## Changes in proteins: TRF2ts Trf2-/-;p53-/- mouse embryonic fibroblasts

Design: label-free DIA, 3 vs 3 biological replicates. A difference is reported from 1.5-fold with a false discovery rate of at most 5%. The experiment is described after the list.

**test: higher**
Tenascin (Tnc): 1.8×; Heat shock protein beta-1 (Hspb1): 1.5×; Metallothionein-1 (Mt1): 1.5×.

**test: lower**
Ubiquitin-conjugating enzyme E2 D3 (Ube2d3): 3.1×; Coiled-coil domain-containing protein 150 (Ccdc150): 2.2×; Ufm1-specific protease 2 (Ufsp2): 2.2×; Collagen alpha-1(I) chain (Col1a1): 2.1×; Tyrosine-protein kinase FRK (Frk): 2.1×; Caveolin-2 (Cav2): 1.8×; Collagen alpha-2(I) chain (Col1a2): 1.8×; Collagen alpha-2(V) chain (Col5a2): 1.7×; Ganglioside GM2 activator (Gm2a): 1.5×.

What differed: Ube2d3 knockdown vs control shRNA, both after 3 h telomere uncapping at 37 °C. Mouse embryonic fibroblasts lacking p53 and endogenous TRF2 but carrying a temperature-sensitive TRF2 were shifted from 32 °C to 37 °C for 3 h, which inactivates TRF2 and exposes telomeres to DNA-damage signalling. Cells carrying an shRNA against UBE2D3 were compared with cells carrying a scrambled control shRNA. UBE2D3 is a ubiquitin-conjugating enzyme that works with the E3 ligase RNF168 to ubiquitinate chromatin at DNA damage and promotes end-joining of uncapped telomeres.

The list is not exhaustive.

UBE2D3 is clearly reduced, and few other proteins change. The most prominent other shift is lower fibrillar collagens (types I and V) and caveolin-2, with tenascin, HSP27 and metallothionein slightly higher. As with any shRNA, off-target effects cannot be fully excluded.